# Cer 35:0;O2

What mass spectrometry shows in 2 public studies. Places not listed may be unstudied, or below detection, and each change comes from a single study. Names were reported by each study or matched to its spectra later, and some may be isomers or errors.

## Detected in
- RCC4 cells (Homo sapiens): 1 study
- cecum (Mus musculus with Bacteroides thetaiotaomicron): 1 study

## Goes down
- SPT knockout B. thetaiotaomicron vs wild-type B. thetaiotaomicron colonization [caecal samples of germ-free C57BL/6 mice colonized with Bacteroides thetaiotaomicron]: 370× (n=6)
- spt deletion vs wild type [Bacteroides thetaiotaomicron VPI-5482 cultures grown in minimal medium with lactose]: quantified only in Wild type (n=3)